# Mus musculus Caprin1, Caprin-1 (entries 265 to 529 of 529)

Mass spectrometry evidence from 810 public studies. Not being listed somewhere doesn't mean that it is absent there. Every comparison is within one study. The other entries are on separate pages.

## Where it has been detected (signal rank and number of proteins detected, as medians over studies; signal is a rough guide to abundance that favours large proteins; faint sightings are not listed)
* embryo: #1500 of 5400 (2 studies, 220 to 2800)
* cecal submucosal edema: #930 of 2100 (1 study)
* ventral tegmental area: #1200 of 3200 (1 study)
* intestinal smooth muscle: #640 of 960 (1 study)
* subcutaneous adipose tissue: #1600 of 6200 (2 studies, 1500 to 1800)
* NSC-34 cells: #1600 of 6300 (1 study)
* cortical thymic epithelial cells: #1100 of 2900 (1 study)
* left atrium: #1500 of 5300 (2 studies, 1500 to 1600)
* thoracic aorta: #1900 of 7900 (1 study)
* epididymal white adipose tissue: #1500 of 4800 (5 studies, 980 to 2100)
* spinal cord: #1200 of 3400 (4 studies, 690 to 1700)
* dentate gyrus: #1300 of 3800 (2 studies, 960 to 1700)
* cardiomyocytes: #1600 of 5800 (2 studies, 950 to 2300)
* heart infarct border zone: #1200 of 2900 (1 study)
* kidney cortex: #900 of 1700 (2 studies, 890 to 900)
* hippocampus: #1400 of 4400 (39 studies, middle half 1200 to 1800)
* alveolar type 2 cells: #1300 of 3700 (1 study)
* back skin dermis: #950 of 1900 (1 study)
* muscle: #1300 of 3500 (2 studies)
* right atrium: #1700 of 5500 (2 studies)
* blood basophils: #1400 of 3700 (1 study)
* monocytic MDSCs: #970 of 1900 (1 study)
* glomerulus: #1500 of 4200 (5 studies, 1300 to 2000)
* skeletal muscle: #1400 of 3700 (11 studies, middle half 1200 to 1800)
* striatum: #1700 of 5700 (7 studies, 1000 to 1900)
* soleus muscle: #1600 of 4500 (6 studies, 1100 to 2200)
* midbrain: #1700 of 5100 (1 study)
* bone marrow neutrophils: #1400 of 3700 (4 studies, 500 to 2200)
* cortex: #1600 of 4200 (3 studies, 1400 to 4300)
* left ventricle: #1700 of 4800 (5 studies, 1200 to 2300)
* right ventricle: #1700 of 4900 (3 studies, 1400 to 1700)
* motor cortex: #1100 of 2100 (1 study)
* tibialis anterior muscle: #1400 of 3000 (1 study)
* lung neutrophils: #1600 of 4000 (2 studies, 1400 to 1800)
* lacrimal gland: #970 of 1500 (1 study)
* quadriceps muscle: #1600 of 4000 (3 studies, 1200 to 2700)
* mixed forebrain culture: #1500 of 3300 (1 study)
* kidney (Mus musculus with Mouse kidney parvovirus): #1200 of 2100 (1 study)
* ear dermis: #1200 of 2000 (1 study)
* prostate: #1500 of 3100 (2 studies, 1400 to 1500)
* rectus femoris muscle: #1400 of 2700 (1 study)
* cancer-associated fibroblasts: #2000 of 5500 (1 study)
* muscle-tendon junction: #1600 of 3400 (1 study)
* aorta: #1700 of 4000 (4 studies, 940 to 2900)
* full-grown oocytes: #1500 of 3200 (2 studies, 1300 to 1800)
* gastric epithelial cells: #1800 of 4400 (1 study)
* peripheral nerve: #1500 of 2900 (1 study)
* oocytes and preimplantation embryos: #1500 of 2600 (1 study)
* flexor digitorum brevis muscle: #1200 of 1700 (1 study)
* late 2-cell embryo: #2100 of 5200 (2 studies)
* blood myeloid cells: #2300 of 6000 (1 study)
* Purkinje cells: #1600 of 2600 (1 study)
* MII oocytes: #2400 of 5200 (2 studies, 2300 to 2400)
* gastrocnemius muscle: #2100 of 4100 (3 studies, 1100 to 2300)
* tendon: #2000 of 3600 (1 study)
* superior mesenteric artery: #1600 of 2400 (1 study)
* synovial fluid cells: #1900 of 3100 (1 study)
* late 1-cell embryo: #2500 of 5200 (2 studies, 2500 to 2600)
* activated CD4+ T cells: #2400 of 4600 (2 studies, 2000 to 2800)
* circle of Willis: #2300 of 4000 (1 study)
* nucleus accumbens: #2700 of 5400 (1 study)

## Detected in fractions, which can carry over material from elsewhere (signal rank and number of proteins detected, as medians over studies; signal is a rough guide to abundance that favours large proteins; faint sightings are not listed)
* J774 macrophages, light membranes: #99 of 3100 (1 study)
* frontal cortex, synaptosomes: #98 of 3000 (1 study)
* iKras PDAC cells, RNA-bound proteins (OOPS interface): #120 of 2200 (1 study)
* embryonic fibroblasts, chromatin gradient fraction 5: #66 of 570 (1 study)
* liver, ribosomes: #47 of 280 (1 study)
* thymus, ribosomes: #43 of 230 (1 study)
* brain, ribosomes: #54 of 340 (1 study)
* kidney, ribosomes: #52 of 310 (1 study)
* embryonic stem cells, nucleus: #230 of 5400 (2 studies, 200 to 270)
* embryonic stem cells, ribosome-associated proteins: #99 of 730 (1 study)
* embryonic fibroblasts, chromatin gradient fraction 4: #160 of 1900 (1 study)
* C2C12 cells, nucleus: #290 of 5800 (1 study)
* small intestinal epithelial cells, cytosol: #280 of 4900 (1 study)
* bone marrow, cytoplasm: #340 of 7300 (1 study)
* GT1-7 cells, mitochondria: #230 of 3400 (1 study)
* stem cells, chromatin: #280 of 4300 (1 study)
* cortical cultures, culture medium: #220 of 2500 (1 study)
* embryonic fibroblasts, chromatin gradient fraction 2: #200 of 1900 (1 study)
* cortical cultures, culture medium (Mus musculus with Human alphaherpesvirus 1): #240 of 2600 (1 study)
* embryonic stem cells, cytosol: #280 of 3300 (1 study)
* MH-S cells, extracellular vesicles: #310 of 4300 (1 study)
* embryonic tissues, ribosomes: #120 of 570 (1 study)
* small intestinal epithelial cells, membranes: #380 of 6400 (1 study)
* embryonic stem cells, ribosome pellet: #140 of 730 (1 study)
* embryonic stem cells, acid-extracted histones: #180 of 1200 (1 study)
* embryonic fibroblasts, chromatin gradient fraction 3: #160 of 990 (1 study)
* brain, nucleus: #310 of 3100 (1 study)
* kidney, nuclear extract: #480 of 7200 (1 study)
* pluripotent stem cells, chromatin: #440 of 5600 (1 study)
* neocortex, polysomes: #270 of 2000 (1 study)
* B16-F10 cells, protein aggregates: #240 of 1400 (1 study)
* GT1-7 cells, light organelle pellet: #390 of 3500 (1 study)
* iKras PDAC cells, OOPS organic phase: #340 of 2600 (1 study)
* hepatic stellate cells, cytosol: #370 of 3100 (1 study)
* bone marrow, membranes: #620 of 8500 (1 study)
* mesothelial cells, cytosol: #450 of 4200 (1 study)
* liver, nuclear extract: #570 of 6500 (1 study)
* pachytene/diplotene/diakinesis spermatocytes, chromatin: #320 of 2000 (1 study)
* liver, post-nuclear supernatant: #450 of 3800 (1 study)
* C2C12 cells, cytoplasm: #620 of 6900 (1 study)
* embryonic fibroblasts, membranes: #460 of 3700 (1 study)
* bone marrow-derived macrophages, phagosomes: #350 of 2100 (1 study)
* inferior colliculus, synaptosome-enriched P2 fraction: #520 of 4700 (1 study)
* cortical neuron soma, soma: #590 of 5800 (1 study)
* cancer-associated fibroblasts, culture medium: #470 of 3400 (1 study)
* prostate dorsolateral lobe, extracellular matrix: #280 of 1200 (1 study)
* embryonic stem cells, mitotic chromosomes: #470 of 3100 (1 study)
* pancreas, soluble fraction: #540 of 4000 (1 study)
* testis, 80S ribosomes: #320 of 1400 (1 study)
* MC38 cells, culture medium: #360 of 1800 (1 study)
* retina, membranes: #570 of 4200 (1 study)
* liver, extracellular matrix: #480 of 2800 (1 study)
* mesothelial cells, membranes: #700 of 6000 (1 study)
* E0771 LM2 cells, plasma membrane: #540 of 3300 (1 study)
* cerebral cortex, cytosol: #870 of 8200 (1 study)
* cytotoxic T cells, culture medium: #310 of 1000 (1 study)
* induced regulatory T cells, cell surface: #470 of 2400 (1 study)
* macrophages, ribosomes: #370 of 1400 (1 study)
* embryonic stem cells, nuclear extract: #560 of 3200 (2 studies, 250 to 870)
* embryonic fibroblasts, culture medium: #480 of 2200 (2 studies, 200 to 750)
* pancreatic cancer cells, culture medium: #540 of 2800 (1 study)
* RAW264.7 cells, phagosomes: #560 of 2800 (1 study)
* embryonic stem cells, chromatin: #800 of 5400 (2 studies, 450 to 1200)
* hippocampus, cytosol: #990 of 7800 (1 study)
* liver, cytoplasm: #920 of 6600 (1 study)
* hepatic stellate cells, membranes: #710 of 3900 (1 study)
* neocortex, 80S ribosomes: #540 of 2200 (1 study)
* cortical neurons, membranes: #530 of 1900 (1 study)
* primary hepatocytes, culture medium: #700 of 2900 (1 study)
* T-cell blasts, exosomes: #780 of 3500 (1 study)
* retina photoreceptor segments, photoreceptor segments: #760 of 3000 (1 study)
* lung, nuclear extract: #1200 of 7400 (1 study)
* spinal cord, insoluble fraction: #910 of 3800 (1 study)
* liver, nucleus: #780 of 2800 (1 study)
* liver, membranes: #890 of 3500 (1 study)
* brain microvessels, microvascular fragments: #1500 of 9100 (1 study)
* T-cell blasts, T-cell immunological synaptosomes: #890 of 3300 (1 study)
* intestinal organoids, mitochondria: #800 of 2700 (1 study)
* brain, pericentric heterochromatin: #850 of 2800 (1 study)
* brown adipocytes, mitochondria: #930 of 3200 (1 study)
* hippocampus, synaptosomes: #1200 of 5600 (2 studies, 670 to 1800)
* astrocytes, culture medium: #980 of 3400 (1 study)
* gonadal white adipocytes, culture medium: #1600 of 6900 (1 study)
* heart left ventricle, soluble fraction: #1400 of 5500 (1 study)
* striatum, synaptosomes: #2000 of 7800 (1 study)
* cerebral cortex, synaptosomes: #2100 of 8100 (1 study)
* cerebral cortex, synaptoneurosomes: #2200 of 8600 (1 study)

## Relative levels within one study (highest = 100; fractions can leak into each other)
* thymus 100, spleen 44, kidney 9
* blastocyst 100, morula 38, 8-cell embryo 21, 4-cell embryo 14, down to late 1-cell embryo 10
* liver 100, kidney 82, brain 55
* kidney 100, liver 98, heart 48, large intestine 48, down to lung 24
* dorsal root ganglion 100, sciatic nerve 47, paw skin 32, dorsal spinal cord 23
* fractions of neural stem cells: cytosol 100, whole 65, nucleus 45
* fractions of 4T1 cells: blebbisomes 100, 2800 g pellet 99, large extracellular vesicles 89, small extracellular vesicles 31, down to motile vesicles 27

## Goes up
* mouse oocytes and preimplantation embryos | 8-cell embryo vs 4-cell embryo | 1.6x (n=3)
* aorta segments of adult male Ldlr-/- mice | angiotensin II infusion vs saline | 1.9x (n=48)
* primary B cells from mouse lymph nodes, activated in culture | LPS + IL-4 stimulation vs naive | 3.4x (n=3)
* primary B cells from mouse lymph nodes | activated vs naive | 3.8x (n=3)
* CD19+ B cells sorted from lymph nodes of adult C57BL/6 mice | LPS and IL-4 (24 h) vs naive | 3x (n=3)
* B cells purified from lymph nodes of adult C57BL/6 mice | anti-CD40 (40 h) vs naive | 2x (n=3)
* B cells purified from lymph nodes of adult C57BL/6 mice | anti-CD40 + IL-4 (40 h) vs naive | 3.4x (n=3)
* B cells purified from lymph nodes of adult C57BL/6 mice | anti-IgM (40 h) vs naive | 3.7x (n=3)
* B cells purified from lymph nodes of adult C57BL/6 mice | anti-IgM + anti-CD40 (40 h) vs naive | 4.3x (n=3); this study has 2 more such comparisons
* blastocysts from C57BL/6J female x PWK/PhJ male mice, cultured in vitro from 8-cell embryos vs full-grown oocytes of C57BL/6J female mice | blastocyst vs full-grown oocyte | 93x (n=2)
* bone marrow-derived macrophages from C57BL/6 mice differentiated in culture with M-CSF | PGN4.9 nanoadjuvant vs no nanoadjuvant, in IL-4-polarised macrophages | 2.8x (n=3)
* brain of mice | aged vs postnatal day 25 | 3.2x (n=3)
* naive CD4 T cells sorted from lymph nodes of mice | 24 h anti-CD3/CD28 activation vs resting, wild type | 4.9x (n=3)
* primary CD4+ T cells from mice transduced with an empty vector | CD3/CD28 activation for 48 h vs non-stimulated, empty vector | 1.6x (n=4)
* activated CD8+ T cells from mice | NAE1 knockout vs wild type | 1.6x (n=4)
* CD8+ T cells from wild-type mice | CD3/CD28 stimulation for 48 h vs not stimulated, Foxk1 knockout | 3x (n=4)
* decellularized extracellular matrix of colon from mice | DSS colitis day 10 vs healthy | 2.3x (n=5)
* isolated colonic epithelial cells of mice | Citrobacter rodentium infection (14 days) vs uninfected, in Dhps floxed mice | 2x (n=4)
* mouse E14Tg2a embryonic stem cells | serum/LIF steady state vs 2iL ground state | 1.6x (n=3)
* ribosome-associated proteins enriched by RAPIDASH from mouse E14 embryonic stem cells vs ribosome-containing sucrose cushion pellet from mouse E14 embryonic stem cells | RAPIDASH eluate vs sucrose cushion pellet | 1.5x (n=3)
* epididymal visceral white adipose tissue of mice | 4 weeks high-fat diet then 4 weeks chow vs 8 weeks regular chow | 1.6x (n=5)
* mouse embryonic stem cell-derived gastruloids | 48 h vs 0 h | 1.8x (n=3)
* mouse embryonic stem cell-derived gastruloids | 72 h vs 0 h | 1.6x (n=3)
* mouse embryonic stem cell-derived gastruloids | 96 h vs 0 h | 1.5x (n=3)
* immortalized bone-marrow-derived macrophages from mice | transfected Kdo2-lipid A (1 ng/mL, 24 h) vs untreated | 1.6x (n=3)
* immortalized bone-marrow-derived macrophages from mice | Pam3CSK4 priming then transfected Kdo2-lipid A vs untreated | 1.7x (n=3)
* immortalized bone-marrow-derived macrophages from mice | Pam3CSK4 priming then transfected lipid IVa vs untreated | 1.7x (n=3)
* intestinal epithelial cells isolated from the colon of mice | wild-type Citrobacter rodentium infection vs uninfected | 2.7x (n=2)
* mitochondria isolated from liver of adult C3H/HeJ mice | DEN-induced tumor vs nontumor tissue of DEN-treated mice | 2x (n=9)
* liver of LAP-tTA/tetO-MYC mice | MYC-driven hepatocellular carcinoma (MYC on) vs normal liver (MYC off) | 3.3x (n=9)
* liver of mice | HPRT1 DsiRNA lipid nanoparticles vs no lipid nanoparticles, LDLR knockout | 1.6x (n=3)
* cultured primary mouse mast cells | IL-4 vs untreated | 1.6x (n=4)
* cultured primary mouse mast cells | IL-4 and IL-33 vs untreated | 1.7x (n=4)
* SILAC heavy-labelled mouse MIN6 insulinoma cells | lean-mouse adipocyte EVs (ultracentrifugation) vs vehicle | 1.6x (n=4)
* oocyte-like cells (mini-oocytes) induced in culture from mouse embryonic stem cells vs fully grown oocytes collected from ovaries of mice | 4F mini-oocytes (day 21) vs in vivo fully grown oocytes | 4.9x (n=3)
* oocyte-like cells (mini-oocytes) induced in culture from mouse embryonic stem cells vs fully grown oocytes collected from ovaries of mice | 8F mini-oocytes (day 21) vs in vivo fully grown oocytes | 5.3x (n=3)
* mouse oocytes and pre-implantation embryos, zona pellucida removed | morula vs 8-cell embryo | quantified only in Morula (n=2)
* mouse oocytes and preimplantation embryos | morula vs 8-cell embryo | 1.7x (n=3)
* naive CD4+ T cells purified from spleens of mice | 24 h activation with anti-CD3/CD28 vs resting, young mice | 3.4x (n=3)
* phagosomes isolated from RAW264.7 mouse macrophages | IFN-γ activation vs resting | 2.3x (n=3)
* sorted blood reticulocytes of mice | Maea conditional knockout vs wild type | 1.7x (n=3)
* sorted blood reticulocytes of mice | Ube2h conditional knockout vs wild type | 2x (n=3)
* sorted blood reticulocytes of mice | Ypel5 conditional knockout vs wild type | 1.9x (n=3)
* sorted blood reticulocytes of mice | Ube2h conditional knockout (Vav1-Cre) vs wild type | 3.1x (n=3)
* sorted blood reticulocytes of mice | Maea conditional knockout (Vav1-Cre) vs wild type | 3.6x (n=2)
* right ventricle of mice | Pkp2 conditional knockout vs control | 1.3x (n=5)
* sciatic nerve of 4-week-old male mice | spared nerve injury vs sham surgery, 14 days after | 1.5x (n=6)
* sorted male germ cells from mouse testis | early pachytene vs zygotene spermatocytes | 1.9x (n=3)
* flow-sorted splenic CD4+ T cells from Plasmodium chabaudi-infected mice at day 6 of infection | activated (CD11a-positive) vs control (CD11a-negative) CD4+ T cells, in wild-type mice | 2.1x (n=3)
* flow-sorted splenic CD4+ T cells from Plasmodium chabaudi-infected mice at day 6 of infection | activated (CD11a-positive) vs control (CD11a-negative) CD4+ T cells, in P2rx7 knockout mice | 2.3x (n=3)
* in vitro-expanded IL-17-producing γδ T cells from mouse lymph nodes | IL-1β and IL-23 (psoriatic) vs IL-7 alone (homeostatic) | 1.5x (n=12)

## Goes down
* secreted proteins in concentrated culture supernatant of mouse 9091 pancreatic cancer cells | trametinib plus nintedanib (7 days) vs untreated | 1.7x (n=3)
* splenic B cells from Cd23-cre mice activated for 24 h on CD40L-expressing feeder cells with IL-4 | Eif4a1 knockout vs wild type | 1.5x (n=3)
* splenic follicular B cells from mice, sorted and activated in culture with anti-IgM and IL-4 for 24 h | Myc knockout vs control | 2.2x (n=3)
* primary B cells from mouse lymph nodes | MYCi361 vs untreated, both activated | 1.6x (n=3)
* mouse Ba/F3 cells expressing FLT3-ITD with the insertion in the juxtamembrane domain | quizartinib (24 h) vs untreated | 2.4x (n=4)
* mouse Ba/F3 cells expressing FLT3-ITD with the insertion in the tyrosine kinase domain | quizartinib (24 h) vs untreated | 1.8x (n=4)
* single pre-implantation mouse embryos | mTOR inhibitor (2 days) vs normal E4.5 | 1.5x (n=5)
* single pre-implantation mouse embryos | mTOR inhibitor (5 days) vs normal E4.5 | 2.1x (n=4)
* brain of C57BL/6J mice | 4 weeks vs 1 week of age | 2.2x (n=9)
* crude synaptic vesicle fraction from brains of mice | 3 months vs 1 month old, wild type | 1.7x (n=3)
* mouse EPP2 pancreatic cancer cells with doxycycline-induced Cas9 | 50 nM rapamycin (40 h) vs DMSO in Elp3 knockout cells | 1.6x (n=5)
* mouse HL-1 cardiomyocyte cells | hypoxia (10% O2) 48 h vs normoxia | 1.6x (n=3)
* neutrophils differentiated from mouse Hoxb8 cells for 4 days vs mouse Hoxb8 cell-derived progenitors, before differentiation | day 4 neutrophils vs day 0 progenitors, control cells | 2.6x (n=3)
* mini-gut organoids grown from mouse Lgr5+ intestinal stem cells in Matrigel | differentiated enterocyte-like state (Wnt inhibition with IWP-2) vs crypt-like state (Wnt stimulation with CHIR99021) | 1.8x (n=3)
* mini-gut organoids grown in Matrigel from mouse Lgr5+ intestinal stem cells | differentiated (Wnt inhibition, IWP-2) vs crypt-like (Wnt stimulation, CHIR99021) | 1.8x (n=3)
* whole lenses of postnatal day 1 C57BL/6J mice vs whole lenses of embryonic day 15.5 C57BL/6J mice | postnatal day 1 vs embryonic day 15.5, wild type | 1.5x (n=3)
* liver of C57BL/6N-background mice | Apc/Smad4 intestinal cancer cachexia vs wild-type littermates, females | 1.4x (n=2)
* cytoplasmic fraction of livers from 3-month-old C57BL/6 mice | hepatocyte-specific Atg7 knockout vs control | 1.6x
* matrix vesicles isolated from extracellular matrix of MC3T3-E1 mouse osteoblast cultures | day 21 vs day 7 of osteogenic differentiation | 2.8x (n=3)
* mouse embryonic fibroblast (MEF) cells | osmotic stress (sucrose 450 mosm/L, 24 h) vs control medium, both Bpgm knockdown | 1.6x (n=5)
* oocytes isolated from mouse ovaries | postnatal day 15 vs day 10 | 2.7x (n=6)
* primary hepatocytes isolated from liver of adult male C57BL/6NTac mice and 2D-cultured vs liver of adult male C57BL/6NTac mice | 24 h 2D culture of primary hepatocytes vs whole liver | 4.1x (n=8)
* back skin of mice | old vs young | 1.3x (n=4)
* spleen of C57BL/6J mice | 4 weeks vs 1 week of age | 1.7x (n=10)
* spleen of C57BL/6J mice | 8 weeks vs 4 weeks of age | 1.5x (n=10)

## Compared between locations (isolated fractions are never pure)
* extracellular vesicles from mouse 4T1 breast cancer cells | MoVes vs large EVs | 3.8x lower (n=3)
* Mus musculus | secretory progenitors and deep crypt secretory cells vs stem cells | 2.6x lower (n=3)
* Mus musculus | GFP-positive interneurons vs GFP-negative cells, both sham | 2.6x higher (n=6)
* Mus musculus | distal vs proximal colon epithelium | 1.7x lower (n=4)
* Mus musculus | dorsal spinal cord vs dorsal root ganglia | 4.3x lower (n=6)
* laser-capture microdissected regions of mouse small intestine | crypt region (Paneth cell-enriched) vs smooth muscle | 1.8x higher (n=3)
* Mus musculus | kidney vs brain | 1.3x higher (n=2)
* Mus musculus | kidney vs brain | 1.5x higher (n=2)
* Mus musculus nuclear extract | kidney vs liver, ZT10 | 2.8x lower (n=3)
* heart tissue of mice | left atrium vs left ventricle | 1.6x lower (n=3)
* Mus musculus | liver vs brain | 1.6x higher (n=2)
* Mus musculus | liver vs brain | 1.8x higher (n=2)
* Mus musculus nuclear extract | lung vs liver, ZT7 | 2.4x lower (n=3)
* mouse neural stem cells | nucleus vs cytosol | 2.2x lower (n=4)
* Mus musculus | preCFU-E vs preMegE, both wild type | 1.6x higher (n=3)
* Mus musculus | outer nuclear layer vs photoreceptor segments, in control mice | 2x lower (n=6)
* heart tissue of mice | right atrium vs right ventricle | 1.5x lower (n=3)
* Mus musculus T-cell blasts | TIS vs parental cell lysate | 1.7x lower (n=3)
* Mus musculus T-cell blasts | exosomes vs parental cell lysate | 6.3x lower (n=3)
* Mus musculus T-cell blasts | TIS vs parental cell lysate | 4.5x lower (n=3)
* Mus musculus | thymus vs spleen | 2x higher (n=3)

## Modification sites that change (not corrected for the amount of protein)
* S12 phosphorylation (Q60865): mouse Ba/F3 pro-B cells expressing JAK2 | JAK2 V617F vs wild-type JAK2, both untreated | quantified only in WT untreated (n=4)
* S12 phosphorylation (Q60865): mouse Ba/F3 pro-B cells expressing JAK2 | EPO vs untreated, wild-type JAK2 | quantified only in WT untreated (n=4)
* S24 phosphorylation (Q60865): mouse 3T3-L1 adipocytes differentiated in culture | chronic insulin vs untreated, both insulin-stimulated | 2.8x higher (n=4)
* S3 phosphorylation (Q60865): mouse Ba/F3 pro-B cells expressing JAK2 | JAK2 V617F vs wild-type JAK2, both untreated | quantified only in WT untreated (n=4)
* S3 phosphorylation (Q60865): mouse Ba/F3 pro-B cells expressing JAK2 | EPO vs untreated, wild-type JAK2 | quantified only in WT untreated (n=4)
* S304 phosphorylation (Q60865): mouse 3T3-L1 adipocytes differentiated in culture | chronic insulin vs untreated, both insulin-stimulated | 1.8x higher (n=4)
* S304 phosphorylation (Q60865): mouse 3T3-L1 adipocytes differentiated in culture | dexamethasone vs untreated, both unstimulated | 1.6x higher (n=4)
* S304 phosphorylation (Q60865): hippocampus of adult male C57BL/6N mice | pilocarpine-induced status epilepticus vs mock treatment, both 4 h after, diazepam given to both | 1.3x higher (n=4)
* S305 phosphorylation (Q60865): mouse 3T3-L1 adipocytes differentiated in culture | chronic insulin vs untreated, both insulin-stimulated | 2x higher (n=4)
* S305 phosphorylation (Q60865): cultured hippocampal neurons from mouse embryos (DIV21) | high KCl (56 mM, 5 min) vs low KCl (5.6 mM, 5 min) | 1.5x higher (n=4)
* S305 phosphorylation (Q60865): hippocampus of adult male C57BL/6N mice | pilocarpine-induced status epilepticus vs mock treatment, both 4 h after, diazepam given to both | 1.6x higher (n=4)
* S6 phosphorylation (Q60865): mouse Ba/F3 pro-B cells expressing JAK2 | JAK2 V617F vs wild-type JAK2, both untreated | quantified only in WT untreated (n=4)
* S8 phosphorylation (Q60865): mouse Ba/F3 pro-B cells expressing JAK2 | JAK2 V617F vs wild-type JAK2, both untreated | quantified only in V617F untreated (n=4)